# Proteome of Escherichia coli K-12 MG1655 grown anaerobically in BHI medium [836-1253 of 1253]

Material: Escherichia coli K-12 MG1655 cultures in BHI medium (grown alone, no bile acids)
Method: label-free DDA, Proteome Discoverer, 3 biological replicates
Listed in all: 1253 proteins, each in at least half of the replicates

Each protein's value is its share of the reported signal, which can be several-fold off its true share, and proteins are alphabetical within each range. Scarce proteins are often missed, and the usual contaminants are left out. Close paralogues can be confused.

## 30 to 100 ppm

aroA
btuB
can
cnu
codA
degQ
ebgA
edd
epd
folA
folC
frdC
fre
galT
glgB
gloC
gltA
hemY
hflX
hmp
hxpB
hycI
ispA
kdgK
lrp
murC
murF
ndk
nemA
nrdR
prfA
proXp-y
purU
queA
ribA
rihA
roxA
sohB
speE
sseB
sspB
sufS
tabA
tdk
trpR
ubiD
uup
uvrB
xseB
ybeD
ycaR
yecJ
yedF
yfcL
ygaM
yheO
yhjJ
yieP
yihI
yiiM
yjaG

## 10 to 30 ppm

acnB
allR
alr
ansA
aroD
aroE
aroH
atpE
avtA
azoR
btsT
btuE
citT
coaBC
corA
cpoB
curA
cyaY
cysE
dcuA
dcyD
ddlB
dnaB
dolP
dsdA
exuR
fabR
fetA
fic
fkpB
focA
folX
fsaA
fumA
ghrA
glcB
glgA
gloA
gltI
gmhB
gph
gsk
gutQ
hcr
hcxB
hemC
hemE
hemN
hsdR
hslJ
htpX
hxpA
hyaD
hybD
ilvN
ispH
katE
kch
kdsD
lpoA
lpxA
lpxD
lpxM
lysC
malE
mdoH
menC
metAS
metC
metN
minC
mioC
mlaB
mlaF
modE
mppA
msrB
mug
mukF
murI
mutS
nadC
nagZ
napA
nfo
nikD
nikR
nlpE
nuoE
otsA
panE
parE
pcnB
pdhR
prmA
pssA
pth
ptsN
purE
purM
purT
pyrF
pyrI
qmcA
queC
queF
ravA
rbsA
rbsK
rffG
ribD
ribF
rimO
rimP
rlmL
rlmM
rlpA
rluC
rmf
rpoE
rsgA
rsmE
rsmG
rsmI
rstA
sad
sdhE
secG
selA
sixA
slt
smpB
solA
speD
sthA
sucD
sufD
tatA
tcyJ
thiL
thyA
tolQ
torS
treB
trhP
tsaB
tsaC
tsaD
tsaE
ttcA
tyrB
ubiF
uvrD
uvrY
waaF
wbbK
wecB
wzzE
yadG
yaiL
ybaY
ybhA
ybhB
ybhG
ybhL
ybiW
ycaO
ycbB
ycbJ
yccX
ycdX
yceB
ycfH
yeaO
yfcD
yfhM
yggL
yghU
ygiB
ygiF
yheS
yhiI
yiaD
yihX
yjhU
yjiA
yjjU
ynfB
ypfH
YP_009518752.1 soluble Cu(+) chaperone
yqcA
yqgE
yrdA
zntA
znuA

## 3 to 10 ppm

aldB
arcB
argE
aroC
artP
asr
baeR
bolA
cmoA
csdE
cutC
diaA
dicA
dinJ
dnaG
dusA
dxs
epmA
eptC
fabY
fdnG
folB
gabT
ghoS
glgP
glnG
glnP
gntR
hemG
hisJ
hrpA
hyaE
hydN
ilvC
ilvE
iscX
ldcC
lipB
lolB
lplA
malM
matP
mdoB
mdoD
menD
mltA
mrcB
msrA
murB
murG
nadR
nagK
narY
nikE
nlpD
nnr
nrdB
nudK
pbpG
pdxI
plsC
purF
purN
rarA
rbn
rffH
rhlE
rimI
rlmB
rlmJ
rna
rng
rpoN
rseB
rspR
sapA
sbcB
sdaB
selB
tatB
tesB
thrA
tmk
treA
trxC
ubiV
uxaA
yaaA
yacG
yaeR
yagE
yajL
ybcK
ybfE
ybjX
ycbZ
ycgL
yciK
yciT
ydcF
ydcL
ydiH
ydiJ
ydjY
yebE
yedP
yegH
yehD
yeiR
yfcH
ygeW
ygeY
ygiM
ygjR
yhaJ
yhaM
yigB
yigL
yjbQ
yjdC
yjeI
ykgE
ykgF
ynjB
yobA
ypfJ
yqjH
ytfE
ytfQ

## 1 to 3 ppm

amiC
anmK
emrA
fadR
gloB
gpr
grxA
lgt
lpxL
malK
metF
nupC
prc
radA
rcsD
rlmD
rlmE
rnt
rseA
xseA
yebG
yehS
yeiE
ygfK
yggN
yhbW
yqeB

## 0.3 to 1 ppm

aldA
carB
cca
cmoB
cysB
rsmF